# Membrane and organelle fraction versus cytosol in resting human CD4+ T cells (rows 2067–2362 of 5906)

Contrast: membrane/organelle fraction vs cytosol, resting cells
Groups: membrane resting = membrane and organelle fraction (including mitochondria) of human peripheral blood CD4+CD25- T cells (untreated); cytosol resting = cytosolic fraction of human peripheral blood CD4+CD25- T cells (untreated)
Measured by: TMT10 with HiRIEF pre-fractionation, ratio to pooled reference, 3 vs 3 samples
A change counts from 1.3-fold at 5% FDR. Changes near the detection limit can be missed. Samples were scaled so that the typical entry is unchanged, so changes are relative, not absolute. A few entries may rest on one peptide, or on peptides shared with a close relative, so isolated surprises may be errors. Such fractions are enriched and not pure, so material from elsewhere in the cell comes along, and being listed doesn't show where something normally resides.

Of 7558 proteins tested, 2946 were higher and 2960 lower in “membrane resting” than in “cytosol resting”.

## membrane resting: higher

| symbol | accession | protein | fold change | consistent replicates |
| --- | --- | --- | --- | --- |
| TRBV11-3 | A0A5A6 | T cell receptor beta variable 11-3 | 3.5× | 3/3 |
| FBXL20 | Q96IG2 | F-box/LRR-repeat protein 20 | 3.5× | 3/3 |
| PDK1 | Q15118 | [Pyruvate dehydrogenase (acetyl-transferring)] kinase isozyme 1, mitochondrial | 3.5× | 3/3 |
| ITGAL | ENSP00000461006.1 | integrin subunit alpha L | 3.5× | 3/3 |
| TRIP11 | Q15643 | Thyroid receptor-interacting protein 11 | 3.5× | 3/3 |
| VTI1B | Q9UEU0 | Vesicle transport through interaction with t-SNAREs homolog 1B | 3.5× | 3/3 |
| HSCB | Q8IWL3 | Iron-sulfur cluster co-chaperone protein HscB | 3.5× | 3/3 |
| PBXIP1 | Q96AQ6 | Pre-B-cell leukemia transcription factor-interacting protein 1 | 3.5× | 3/3 |
| MAN1C1 | Q9NR34 | Mannosyl-oligosaccharide 1,2-alpha-mannosidase IC | 3.5× | 3/3 |
| ISCU | Q9H1K1 | Iron-sulfur cluster assembly enzyme ISCU | 3.5× | 3/3 |
| UBIAD1 | Q9Y5Z9 | UbiA prenyltransferase domain-containing protein 1 | 3.5× | 3/3 |
| ENTPD4 | Q9Y227 | Ectonucleoside triphosphate diphosphohydrolase 4 | 3.5× | 3/3 |
| TOR1B | O14657 | Torsin-1B | 3.5× | 3/3 |
| THAP11 | Q96EK4 | THAP domain-containing protein 11 | 3.5× | 2/2 |
| ZW10 | O43264 | Centromere/kinetochore protein zw10 homolog | 3.5× | 3/3 |
| LPAR2 | Q9HBW0 | Lysophosphatidic acid receptor 2 | 3.5× | 2/2 |
| FAM20B | O75063 | Glycosaminoglycan xylosylkinase | 3.5× | 3/3 |
| BCAT2 | O15382 | Branched-chain-amino-acid aminotransferase, mitochondrial | 3.5× | 3/3 |
| RAB8B | Q92930 | Ras-related protein Rab-8B | 3.5× | 3/3 |
| DMAC1 | Q96GE9 | Distal membrane-arm assembly complex protein 1 | 3.5× | 3/3 |
| ABHD18 | ENSP00000381937.1 | abhydrolase domain containing 18 | 3.5× | 2/2 |
| TMEM205 | ENSP00000466180.1 | transmembrane protein 205 | 3.5× | 3/3 |
| FASTKD2 | Q9NYY8 | FAST kinase domain-containing protein 2, mitochondrial | 3.5× | 3/3 |
| SLC12A6 | Q9UHW9 | Solute carrier family 12 member 6 | 3.5× | 3/3 |
| TMED7 | Q9Y3B3 | Transmembrane emp24 domain-containing protein 7 | 3.5× | 3/3 |
| HSPA5 | P11021 | Endoplasmic reticulum chaperone BiP | 3.5× | 3/3 |
| CEACAM1 | P13688 | Cell adhesion molecule CEACAM1 | 3.5× | 2/2 |
| CCDC134 | Q9H6E4 | Coiled-coil domain-containing protein 134 | 3.5× | 3/3 |
| GPRIN3 | Q6ZVF9 | G protein-regulated inducer of neurite outgrowth 3 | 3.5× | 3/3 |
| METTL7A | ENSP00000450239.1 | methyltransferase like 7A | 3.5× | 3/3 |
| MRPL18 | Q9H0U6 | Large ribosomal subunit protein uL18m | 3.5× | 3/3 |
| CHCHD5 | Q9BSY4 | Coiled-coil-helix-coiled-coil-helix domain-containing protein 5 | 3.5× | 3/3 |
| LMBRD2 | Q68DH5 | G-protein coupled receptor-associated protein LMBRD2 | 3.5× | 3/3 |
| LMAN1 | P49257 | Protein ERGIC-53 | 3.5× | 3/3 |
| MRPL17 | Q9NRX2 | Large ribosomal subunit protein bL17m | 3.5× | 3/3 |
| ATP8B2 | P98198 | Phospholipid-transporting ATPase ID | 3.5× | 3/3 |
| LEMD3 | Q9Y2U8 | Inner nuclear membrane protein Man1 | 3.5× | 3/3 |
| ENSP00000480176.1 | ENSP00000480176.1 | selenoprotein M | 3.5× | 3/3 |
| SYVN1 | Q86TM6 | E3 ubiquitin-protein ligase synoviolin | 3.5× | 3/3 |
| ABCB1 | P08183 | ATP-dependent translocase ABCB1 | 3.5× | 3/3 |
| BNIP3 | ENSP00000446145.2 | BCL2/adenovirus E1B 19kDa interacting protein 3 | 3.5× | 3/3 |
| STX18 | ENSP00000426648.1 | syntaxin 18 | 3.5× | 3/3 |
| ZDHHC18 | Q9NUE0 | Palmitoyltransferase ZDHHC18 | 3.5× | 3/3 |
| PDIA6 | Q15084 | Protein disulfide-isomerase A6 | 3.5× | 3/3 |
| LONP1 | ENSP00000465585.1 | lon peptidase 1, mitochondrial | 3.5× | 3/3 |
| HIBCH | Q6NVY1 | 3-hydroxyisobutyryl-CoA hydrolase, mitochondrial | 3.5× | 3/3 |
| DAD1 | ENSP00000440821.1 | defender against cell death 1 | 3.5× | 3/3 |
| AMFR | Q9UKV5 | E3 ubiquitin-protein ligase AMFR | 3.4× | 3/3 |
| RNF121 | Q9H920 | E3 ubiquitin ligase RNF121 | 3.4× | 3/3 |
| HARS2 | P49590 | Histidine--tRNA ligase, mitochondrial | 3.4× | 3/3 |
| ADCK1 | Q86TW2 | AarF domain-containing protein kinase 1 | 3.4× | 3/3 |
| SLF2 | Q8IX21 | SMC5-SMC6 complex localization factor protein 2 | 3.4× | 2/2 |
| ANO6 | Q4KMQ2 | Anoctamin-6 | 3.4× | 3/3 |
| EPB41 | P11171 | Protein 4.1 | 3.4× | 3/3 |
| PNPT1 | Q8TCS8 | Polyribonucleotide nucleotidyltransferase 1, mitochondrial | 3.4× | 3/3 |
| DHRS4 | Q9BTZ2 | Dehydrogenase/reductase SDR family member 4 | 3.4× | 3/3 |
| KCNA2 | P16389 | Potassium voltage-gated channel subfamily A member 2 | 3.4× | 2/2 |
| SYNE1 | ENSP00000396024.1 | spectrin repeat containing nuclear envelope protein 1 | 3.4× | 3/3 |
| RAB11A | ENSP00000456638.1 | RAB11A, member RAS oncogene family | 3.4× | 3/3 |
| STX8 | Q9UNK0 | Syntaxin-8 | 3.4× | 3/3 |
| MIA3 | Q5JRA6 | Transport and Golgi organization protein 1 homolog | 3.4× | 3/3 |
| HSD17B7 | P56937 | 3-keto-steroid reductase/17-beta-hydroxysteroid dehydrogenase 7 | 3.4× | 3/3 |
| TMEM55A | ENSP00000429280.1 | transmembrane protein 55A | 3.4× | 3/3 |
| NLRX1 | Q86UT6 | NLR family member X1 | 3.4× | 3/3 |
| MRPL11 | Q9Y3B7 | Large ribosomal subunit protein uL11m | 3.4× | 3/3 |
| ECHDC2 | Q86YB7 | Enoyl-CoA hydratase domain-containing protein 2, mitochondrial | 3.4× | 3/3 |
| HSP90B1 | P14625 | Endoplasmin | 3.4× | 3/3 |
| HNRNPL | P14866 | Heterogeneous nuclear ribonucleoprotein L | 3.4× | 3/3 |
| LIPT2 | A6NK58 | Octanoyl-[acyl-carrier-protein]:protein N-octanoyltransferase LIPT2, mitochondrial | 3.4× | 3/3 |
| DHTKD1 | Q96HY7 | 2-oxoadipate dehydrogenase complex component E1 | 3.4× | 3/3 |
| CD99L2 | ENSP00000489166.1 | CD99 molecule like 2 | 3.4× | 3/3 |
| CPT1A | P50416 | Carnitine O-palmitoyltransferase 1, liver isoform | 3.4× | 3/3 |
| PDP1 | Q9P0J1 | [Pyruvate dehydrogenase [acetyl-transferring]]-phosphatase 1, mitochondrial | 3.4× | 3/3 |
| ATP6V0D1 | P61421 | V-type proton ATPase subunit d 1 | 3.4× | 3/3 |
| MAGT1 | Q9H0U3 | Dolichyl-diphosphooligosaccharide--protein glycosyltransferase subunit MAGT1 | 3.4× | 3/3 |
| MFSD5 | ENSP00000449354.2 | major facilitator superfamily domain containing 5 | 3.4× | 2/2 |
| MCTP2 | Q6DN12 | Multiple C2 and transmembrane domain-containing protein 2 | 3.4× | 3/3 |
| ITGA6 | ENSP00000264107.7 | integrin subunit alpha 6 | 3.4× | 3/3 |
| TMF1 | P82094 | TATA element modulatory factor | 3.4× | 3/3 |
| SRSF7 | Q16629 | Serine/arginine-rich splicing factor 7 | 3.4× | 3/3 |
| ALG1 | Q9BT22 | Chitobiosyldiphosphodolichol beta-mannosyltransferase | 3.4× | 3/3 |
| MICU2 | Q8IYU8 | Calcium uptake protein 2, mitochondrial | 3.4× | 3/3 |
| EMC3 | Q9P0I2 | ER membrane protein complex subunit 3 | 3.4× | 3/3 |
| NNT | ENSP00000426343.1 | nicotinamide nucleotide transhydrogenase | 3.4× | 2/2 |
| MKKS | ENSP00000477297.1 | McKusick-Kaufman syndrome | 3.4× | 3/3 |
| NFS1 | Q9Y697 | Cysteine desulfurase | 3.4× | 3/3 |
| GPR107 | Q5VW38 | Protein GPR107 | 3.4× | 2/2 |
| RPN2 | P04844 | Dolichyl-diphosphooligosaccharide--protein glycosyltransferase subunit 2 | 3.4× | 3/3 |
| CBR4 | Q8N4T8 | 3-oxoacyl-[acyl-carrier-protein] reductase | 3.4× | 3/3 |
| SMARCC2 | Q8TAQ2 | SWI/SNF complex subunit SMARCC2 | 3.4× | 3/3 |
| ACSM3 | ENSP00000456767.1 | acyl-CoA synthetase medium-chain family member 3 | 3.4× | 3/3 |
| VAMP7 | P51809 | Vesicle-associated membrane protein 7 | 3.4× | 3/3 |
| RAB8A | P61006 | Ras-related protein Rab-8A | 3.4× | 3/3 |
| MRPS2 | Q9Y399 | Small ribosomal subunit protein uS2m | 3.4× | 3/3 |
| PRPF40A | ENSP00000386458.1 | pre-mRNA processing factor 40 homolog A | 3.4× | 3/3 |
| HSD17B8 | Q92506 | (3R)-3-hydroxyacyl-CoA dehydrogenase | 3.4× | 3/3 |
| PLOD3 | O60568 | Multifunctional procollagen lysine hydroxylase and glycosyltransferase LH3 | 3.4× | 3/3 |
| SLAMF7 | Q9NQ25 | SLAM family member 7 | 3.4× | 2/2 |
| TMEM30A | Q9NV96 | Cell cycle control protein 50A | 3.4× | 3/3 |
| GPA33 | Q99795 | Cell surface A33 antigen | 3.4× | 3/3 |
| OSTM1 | ENSP00000398556.2 | osteopetrosis associated transmembrane protein 1 | 3.4× | 2/2 |
| BCKDK | O14874 | Branched-chain alpha-ketoacid dehydrogenase kinase | 3.4× | 3/3 |
| EMB | Q6PCB8 | Embigin | 3.4× | 3/3 |
| UQCC6 | Q69YU5 | Ubiquinol-cytochrome c reductase complex assembly factor 6 | 3.4× | 3/3 |
| LRPAP1 | ENSP00000421922.1 | LDL receptor related protein associated protein 1 | 3.4× | 3/3 |
| GPR68 | ENSP00000432740.1 | G protein-coupled receptor 68 | 3.4× | 3/3 |
| SEC62 | Q99442 | Translocation protein SEC62 | 3.4× | 3/3 |
| RBM4B | Q9BQ04 | RNA-binding protein 4B | 3.3× | 3/3 |
| UXS1 | Q8NBZ7 | UDP-glucuronic acid decarboxylase 1 | 3.3× | 3/3 |
| MTCH1 | Q9NZJ7 | Mitochondrial carrier homolog 1 | 3.3× | 3/3 |
| PPDPF | Q9H3Y8 | Pancreatic progenitor cell differentiation and proliferation factor | 3.3× | 2/2 |
| FDXR | ENSP00000462183.1 | ferredoxin reductase | 3.3× | 3/3 |
| MED13L | Q71F56 | Mediator of RNA polymerase II transcription subunit 13-like | 3.3× | 3/3 |
| SCAMP4 | Q969E2 | Secretory carrier-associated membrane protein 4 | 3.3× | 3/3 |
| FIP1L1 | Q6UN15 | Pre-mRNA 3'-end-processing factor FIP1 | 3.3× | 3/3 |
| CARS2 | Q9HA77 | Probable cysteine--tRNA ligase, mitochondrial | 3.3× | 3/3 |
| NMNAT3 | Q96T66 | Nicotinamide/nicotinic acid mononucleotide adenylyltransferase 3 | 3.3× | 3/3 |
| TMX3 | Q96JJ7 | Protein disulfide-isomerase TMX3 | 3.3× | 3/3 |
| PPOX | P50336 | Protoporphyrinogen oxidase | 3.3× | 3/3 |
| MRPS10 | P82664 | Small ribosomal subunit protein uS10m | 3.3× | 3/3 |
| PTGES2 | Q9H7Z7 | Prostaglandin E synthase 2 | 3.3× | 3/3 |
| VMP1 | Q96GC9 | Vacuole membrane protein 1 | 3.3× | 3/3 |
| ECSIT | Q9BQ95 | Evolutionarily conserved signaling intermediate in Toll pathway, mitochondrial | 3.3× | 3/3 |
| SINHCAF | Q9NP50 | SIN3-HDAC complex-associated factor | 3.3× | 3/3 |
| HNRNPU | ENSP00000283179.9 | heterogeneous nuclear ribonucleoprotein U | 3.3× | 3/3 |
| NAPEPLD | ENSP00000395138.1 | N-acyl phosphatidylethanolamine phospholipase D | 3.3× | 2/2 |
| MRPL58 | Q14197 | Large ribosomal subunit protein mL62 | 3.3× | 3/3 |
| CDK13 | Q14004 | Cyclin-dependent kinase 13 | 3.3× | 3/3 |
| TRAV10 | A0A0B4J240 | T cell receptor alpha variable 10 | 3.3× | 2/2 |
| ECI1 | P42126 | Enoyl-CoA delta isomerase 1, mitochondrial | 3.3× | 3/3 |
| TIMM10B | Q9Y5J6 | Mitochondrial import inner membrane translocase subunit Tim10 B | 3.3× | 3/3 |
| SERINC3 | Q13530 | Serine incorporator 3 | 3.3× | 3/3 |
| TMPPE | Q6ZT21 | Transmembrane protein with metallophosphoesterase domain | 3.3× | 3/3 |
| LYSMD3 | Q7Z3D4 | LysM and putative peptidoglycan-binding domain-containing protein 3 | 3.3× | 3/3 |
| TMEM109 | Q9BVC6 | Voltage-gated monoatomic cation channel TMEM109 | 3.3× | 3/3 |
| TRAV12-3 | A0A0B4J271 | T cell receptor alpha variable 12-3 | 3.3× | 2/2 |
| UQCRC2 | P22695 | Cytochrome b-c1 complex subunit 2, mitochondrial | 3.3× | 3/3 |
| IFITM2 | ENSP00000434443.1 | interferon induced transmembrane protein 2 | 3.3× | 3/3 |
| TAP2 | ENSP00000393580.2 | transporter 2, ATP-binding cassette, sub-family B (MDR/TAP) | 3.3× | 3/3 |
| ATP1B3 | P54709 | Sodium/potassium-transporting ATPase subunit beta-3 | 3.3× | 3/3 |
| RPUSD3 | Q6P087 | Mitochondrial mRNA pseudouridine synthase RPUSD3 | 3.3× | 3/3 |
| LY75 | O60449 | Lymphocyte antigen 75 | 3.3× | 3/3 |
| CLPP | Q16740 | ATP-dependent Clp protease proteolytic subunit, mitochondrial | 3.3× | 3/3 |
| B3GLCT | Q6Y288 | Beta-1,3-glucosyltransferase | 3.3× | 3/3 |
| GLS | O94925 | Glutaminase kidney isoform, mitochondrial | 3.3× | 3/3 |
| ABHD15 | Q6UXT9 | Protein ABHD15 | 3.3× | 3/3 |
| PMPCB | O75439 | Mitochondrial-processing peptidase subunit beta | 3.3× | 3/3 |
| SLC16A3 | O15427 | Monocarboxylate transporter 4 | 3.3× | 3/3 |

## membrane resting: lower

| symbol | accession | description | fold change | consistent replicates |
| --- | --- | --- | --- | --- |
| GLRX3 | O76003 | Glutaredoxin-3 | 2.8× | 3/3 |
| METTL2B | Q6P1Q9 | tRNA N(3)-cytidine methyltransferase METTL2B | 2.8× | 3/3 |
| PFAS | O15067 | Phosphoribosylformylglycinamidine synthase | 2.8× | 3/3 |
| NUDT1 | P36639 | Oxidized purine nucleoside triphosphate hydrolase | 2.8× | 3/3 |
| VPS8 | Q8N3P4 | Vacuolar protein sorting-associated protein 8 homolog | 2.8× | 3/3 |
| TTC9 | Q92623 | Tetratricopeptide repeat protein 9A | 2.8× | 3/3 |
| UBE3C | Q15386 | Ubiquitin-protein ligase E3C | 2.8× | 3/3 |
| IPO13 | O94829 | Importin-13 | 2.8× | 3/3 |
| TTPAL | Q9BTX7 | Alpha-tocopherol transfer protein-like | 2.8× | 3/3 |
| UBE2V1 | Q13404 | Ubiquitin-conjugating enzyme E2 variant 1 | 2.8× | 3/3 |
| MKNK1 | ENSP00000411135.2 | MAP kinase interacting serine/threonine kinase 1 | 2.8× | 3/3 |
| CCDC91 | Q7Z6B0 | Coiled-coil domain-containing protein 91 | 2.8× | 3/3 |
| PPIP5K2 | O43314 | Inositol hexakisphosphate and diphosphoinositol-pentakisphosphate kinase 2 | 2.8× | 3/3 |
| CXorf38 | Q8TB03 | Uncharacterized protein CXorf38 | 2.8× | 3/3 |
| VPS51 | Q9UID3 | Vacuolar protein sorting-associated protein 51 homolog | 2.8× | 3/3 |
| PPP1R21 | Q6ZMI0 | Protein phosphatase 1 regulatory subunit 21 | 2.8× | 3/3 |
| IREB2 | P48200 | Iron-responsive element-binding protein 2 | 2.8× | 3/3 |
| PRDX1 | Q06830 | Peroxiredoxin-1 | 2.8× | 3/3 |
| EIF4A2 | Q14240 | Eukaryotic initiation factor 4A-II | 2.8× | 3/3 |
| PSTPIP2 | Q9H939 | Proline-serine-threonine phosphatase-interacting protein 2 | 2.8× | 3/3 |
| HOOK1 | Q9UJC3 | Protein Hook homolog 1 | 2.8× | 3/3 |
| PLEKHA7 | ENSP00000431455.1 | pleckstrin homology domain containing A7 | 2.8× | 2/2 |
| DCTN2 | Q13561 | Dynactin subunit 2 | 2.8× | 3/3 |
| PPCS | Q9HAB8 | Phosphopantothenate--cysteine ligase | 2.8× | 3/3 |
| RASA2 | Q15283 | Ras GTPase-activating protein 2 | 2.8× | 3/3 |
| PMVK | Q15126 | Phosphomevalonate kinase | 2.8× | 3/3 |
| ANKFY1 | Q9P2R3 | Rabankyrin-5 | 2.8× | 3/3 |
| BIRC3 | Q13489 | Baculoviral IAP repeat-containing protein 3 | 2.8× | 3/3 |
| LIMD2 | Q9BT23 | LIM domain-containing protein 2 | 2.8× | 3/3 |
| ARHGEF2 | Q92974 | Rho guanine nucleotide exchange factor 2 | 2.8× | 3/3 |
| TBCK | Q8TEA7 | TBC domain-containing protein kinase-like protein | 2.8× | 3/3 |
| DAPP1 | ENSP00000296414.7 | dual adaptor of phosphotyrosine and 3-phosphoinositides 1 | 2.8× | 3/3 |
| ZAP70 | P43403 | Tyrosine-protein kinase ZAP-70 | 2.8× | 3/3 |
| FSCN1 | Q16658 | Fascin | 2.8× | 3/3 |
| PPM1A | P35813 | Protein phosphatase 1A | 2.8× | 3/3 |
| NUDT14 | O95848 | Uridine diphosphate glucose pyrophosphatase NUDT14 | 2.8× | 3/3 |
| BIRC6 | Q9NR09 | Dual E2 ubiquitin-conjugating enzyme/E3 ubiquitin-protein ligase BIRC6 | 2.8× | 3/3 |
| YWHAE | P62258 | 14-3-3 protein epsilon | 2.8× | 3/3 |
| PHKB | Q93100 | Phosphorylase b kinase regulatory subunit beta | 2.8× | 3/3 |
| ARHGEF1 | Q92888 | Rho guanine nucleotide exchange factor 1 | 2.8× | 3/3 |
| RPS8 | P62241 | Small ribosomal subunit protein eS8 | 2.8× | 3/3 |
| CAST | ENSP00000425721.1 | calpastatin | 2.8× | 3/3 |
| UBE2Q1 | Q7Z7E8 | Ubiquitin-conjugating enzyme E2 Q1 | 2.8× | 3/3 |
| PLCG1 | P19174 | 1-phosphatidylinositol 4,5-bisphosphate phosphodiesterase gamma-1 | 2.8× | 3/3 |
| BLMH | Q13867 | Bleomycin hydrolase | 2.8× | 3/3 |
| AK6 | Q9Y3D8 | Adenylate kinase isoenzyme 6 | 2.8× | 3/3 |
| TSG101 | ENSP00000438471.1 | tumor susceptibility 101 | 2.8× | 3/3 |
| COMMD10 | ENSP00000427319.1 | COMM domain containing 10 | 2.8× | 3/3 |
| SGTB | Q96EQ0 | Small glutamine-rich tetratricopeptide repeat-containing protein beta | 2.8× | 3/3 |
| LRRC40 | Q9H9A6 | Leucine-rich repeat-containing protein 40 | 2.8× | 3/3 |
| NUDT18 | Q6ZVK8 | 8-oxo-dGDP phosphatase NUDT18 | 2.8× | 3/3 |
| PCBP1 | Q15365 | Poly(rC)-binding protein 1 | 2.8× | 3/3 |
| NDRG1 | Q92597 | Protein NDRG1 | 2.8× | 3/3 |
| CAPZA1 | P52907 | F-actin-capping protein subunit alpha-1 | 2.8× | 3/3 |
| RPS7 | ENSP00000339095.4 | ribosomal protein S7 | 2.8× | 3/3 |
| AAK1 | Q2M2I8 | AP2-associated protein kinase 1 | 2.8× | 3/3 |
| GTPBP1 | O00178 | GTP-binding protein 1 | 2.8× | 3/3 |
| DPH5 | Q9H2P9 | Diphthine methyl ester synthase | 2.8× | 3/3 |
| UBOX5 | O94941 | RING finger protein 37 | 2.8× | 2/2 |
| RIPK3 | Q9Y572 | Receptor-interacting serine/threonine-protein kinase 3 | 2.8× | 3/3 |
| RPL23 | P62829 | Large ribosomal subunit protein uL14 | 2.8× | 3/3 |
| MTHFR | P42898 | Methylenetetrahydrofolate reductase (NADPH) | 2.8× | 3/3 |
| RASA1 | P20936 | Ras GTPase-activating protein 1 | 2.8× | 3/3 |
| BDH2 | Q9BUT1 | Dehydrogenase/reductase SDR family member 6 | 2.8× | 3/3 |
| CCS | ENSP00000307870.4 | copper chaperone for superoxide dismutase | 2.8× | 3/3 |
| DCTN3 | O75935 | Dynactin subunit 3 | 2.8× | 3/3 |
| PTEN | P60484 | Phosphatidylinositol 3,4,5-trisphosphate 3-phosphatase and dual-specificity protein phosphatase PTEN | 2.8× | 3/3 |
| NQO1 | ENSP00000398330.2 | NAD(P)H quinone dehydrogenase 1 | 2.7× | 2/2 |
| NT5C3B | ENSP00000397742.1 | 5'-nucleotidase, cytosolic IIIB | 2.7× | 2/2 |
| UBE2E1 | ENSP00000410652.1 | ubiquitin conjugating enzyme E2 E1 | 2.7× | 2/2 |
| HGH1 | Q9BTY7 | Protein HGH1 homolog | 2.7× | 3/3 |
| RELA | ENSP00000432537.1 | RELA proto-oncogene, NF-kB subunit | 2.7× | 3/3 |
| RPS14 | P62263 | Small ribosomal subunit protein uS11 | 2.7× | 3/3 |
| USP38 | Q8NB14 | Ubiquitin carboxyl-terminal hydrolase 38 | 2.7× | 3/3 |
| NFX1 | ENSP00000368836.4 | nuclear transcription factor, X-box binding 1 | 2.7× | 3/3 |
| NBEAL2 | Q6ZNJ1 | Neurobeachin-like protein 2 | 2.7× | 3/3 |
| KTI12 | Q96EK9 | Protein KTI12 homolog | 2.7× | 3/3 |
| ME1 | P48163 | NADP-dependent malic enzyme | 2.7× | 3/3 |
| ADAT3 | ENSP00000332448.2 | adenosine deaminase, tRNA specific 3 | 2.7× | 2/2 |
| BRAF | ENSP00000288602.6 | B-Raf proto-oncogene, serine/threonine kinase | 2.7× | 3/3 |
| GPRASP1 | Q5JY77 | G-protein coupled receptor-associated sorting protein 1 | 2.7× | 3/3 |
| PDXK | ENSP00000420708.1 | pyridoxal (pyridoxine, vitamin B6) kinase | 2.7× | 3/3 |
| UROD | P06132 | Uroporphyrinogen decarboxylase | 2.7× | 3/3 |
| TANK | Q92844 | TRAF family member-associated NF-kappa-B activator | 2.7× | 3/3 |
| RPS25 | P62851 | Small ribosomal subunit protein eS25 | 2.7× | 3/3 |
| GIMAP6 | Q6P9H5 | GTPase IMAP family member 6 | 2.7× | 3/3 |
| VPS25 | Q9BRG1 | Vacuolar protein-sorting-associated protein 25 | 2.7× | 3/3 |
| EEF1E1 | O43324 | Eukaryotic translation elongation factor 1 epsilon-1 | 2.7× | 3/3 |
| NTAN1 | Q96AB6 | Protein N-terminal asparagine amidohydrolase | 2.7× | 3/3 |
| FBP2 | O00757 | Fructose-1,6-bisphosphatase isozyme 2 | 2.7× | 2/2 |
| SGTA | O43765 | Small glutamine-rich tetratricopeptide repeat-containing protein alpha | 2.7× | 3/3 |
| SRA1 | Q9HD15 | Steroid receptor RNA activator 1 | 2.7× | 3/3 |
| PPP2R5D | Q14738 | Serine/threonine-protein phosphatase 2A 56 kDa regulatory subunit delta isoform | 2.7× | 3/3 |
| ATG3 | Q9NT62 | Ubiquitin-like-conjugating enzyme ATG3 | 2.7× | 3/3 |
| NANS | Q9NR45 | N-acetylneuraminate-9-phosphate synthase | 2.7× | 3/3 |
| RGS14 | O43566 | Regulator of G-protein signaling 14 | 2.7× | 3/3 |
| USP4 | Q13107 | Ubiquitin carboxyl-terminal hydrolase 4 | 2.7× | 3/3 |
| DPP9 | Q86TI2 | Dipeptidyl peptidase 9 | 2.7× | 3/3 |
| TPP2 | P29144 | Tripeptidyl-peptidase 2 | 2.7× | 3/3 |
| ARPC1B | ENSP00000252725.5 | actin related protein 2/3 complex subunit 1B | 2.7× | 3/3 |
| PTPN6 | P29350 | Tyrosine-protein phosphatase non-receptor type 6 | 2.7× | 3/3 |
| PTPN11 | Q06124 | Tyrosine-protein phosphatase non-receptor type 11 | 2.7× | 3/3 |
| AKTIP | Q9H8T0 | AKT-interacting protein | 2.7× | 3/3 |
| GSPT2 | Q8IYD1 | Eukaryotic peptide chain release factor GTP-binding subunit ERF3B | 2.7× | 3/3 |
| ZFYVE19 | ENSP00000456223.1 | zinc finger FYVE-type containing 19 | 2.7× | 3/3 |
| NMT2 | O60551 | Glycylpeptide N-tetradecanoyltransferase 2 | 2.7× | 3/3 |
| WBP2 | ENSP00000467583.1 | WW domain binding protein 2 | 2.7× | 3/3 |
| SARM1 | Q6SZW1 | NAD(+) hydrolase SARM1 | 2.7× | 3/3 |
| HACE1 | Q8IYU2 | E3 ubiquitin-protein ligase HACE1 | 2.7× | 3/3 |
| APIP | Q96GX9 | Methylthioribulose-1-phosphate dehydratase | 2.7× | 3/3 |
| PDCD5 | O14737 | Programmed cell death protein 5 | 2.7× | 3/3 |
| SNX6 | Q9UNH7 | Sorting nexin-6 | 2.7× | 3/3 |
| CYRIB | Q9NUQ9 | CYFIP-related Rac1 interactor B | 2.7× | 3/3 |
| POLR2M | P0CAP2 | DNA-directed RNA polymerase II subunit GRINL1A | 2.7× | 3/3 |
| MAP3K2 | Q9Y2U5 | Mitogen-activated protein kinase kinase kinase 2 | 2.7× | 3/3 |
| EEF1G | P26641 | Elongation factor 1-gamma | 2.7× | 3/3 |
| TXNL1 | O43396 | Thioredoxin-like protein 1 | 2.7× | 3/3 |
| PCNP | Q8WW12 | PEST proteolytic signal-containing nuclear protein | 2.7× | 3/3 |
| CAND1 | Q86VP6 | Cullin-associated NEDD8-dissociated protein 1 | 2.7× | 3/3 |
| RPSA | P08865 | Small ribosomal subunit protein uS2 | 2.7× | 3/3 |
| KIF21A | Q7Z4S6 | Kinesin-like protein KIF21A | 2.7× | 3/3 |
| CTPS2 | Q9NRF8 | CTP synthase 2 | 2.7× | 3/3 |
| GMPR2 | Q9P2T1 | GMP reductase 2 | 2.7× | 3/3 |
| SNX30 | Q5VWJ9 | Sorting nexin-30 | 2.7× | 3/3 |
| PLAA | Q9Y263 | Phospholipase A-2-activating protein | 2.7× | 3/3 |
| ATG16L1 | Q676U5 | Autophagy-related protein 16-1 | 2.7× | 3/3 |
| UGP2 | Q16851 | UTP--glucose-1-phosphate uridylyltransferase | 2.7× | 3/3 |
| CRTC1 | ENSP00000468893.1 | CREB regulated transcription coactivator 1 | 2.7× | 3/3 |
| PTPN12 | Q05209 | Tyrosine-protein phosphatase non-receptor type 12 | 2.7× | 3/3 |
| KIF5C | O60282 | Kinesin heavy chain isoform 5C | 2.7× | 3/3 |
| EIF2S2 | P20042 | Eukaryotic translation initiation factor 2 subunit 2 | 2.7× | 3/3 |
| ARAF | P10398 | Serine/threonine-protein kinase A-Raf | 2.7× | 3/3 |
| PLEKHF1 | Q96S99 | Pleckstrin homology domain-containing family F member 1 | 2.7× | 3/3 |
| SEC24C | P53992 | Protein transport protein Sec24C | 2.7× | 3/3 |
| EHD4 | Q9H223 | EH domain-containing protein 4 | 2.7× | 3/3 |
| PITHD1 | Q9GZP4 | PITH domain-containing protein 1 | 2.7× | 3/3 |
| OGA | O60502 | Protein O-GlcNAcase | 2.7× | 3/3 |
| CHM | P24386 | Rab proteins geranylgeranyltransferase component A 1 | 2.7× | 3/3 |
| GGA3 | Q9NZ52 | ADP-ribosylation factor-binding protein GGA3 | 2.7× | 3/3 |
| EPG5 | Q9HCE0 | Ectopic P granules protein 5 homolog | 2.7× | 3/3 |
| DNAJC2 | Q99543 | DnaJ homolog subfamily C member 2 | 2.7× | 3/3 |
| RPS6KB1 | P23443 | Ribosomal protein S6 kinase beta-1 | 2.7× | 3/3 |
| MOB1B | Q7L9L4 | MOB kinase activator 1B | 2.7× | 3/3 |
| NMT1 | P30419 | Glycylpeptide N-tetradecanoyltransferase 1 | 2.7× | 3/3 |
| POLE4 | Q9NR33 | DNA polymerase epsilon subunit 4 | 2.7× | 3/3 |
| MAP3K7 | O43318 | Mitogen-activated protein kinase kinase kinase 7 | 2.7× | 3/3 |
| ARPC1A | Q92747 | Actin-related protein 2/3 complex subunit 1A | 2.7× | 3/3 |
| AIP | O00170 | AH receptor-interacting protein | 2.7× | 3/3 |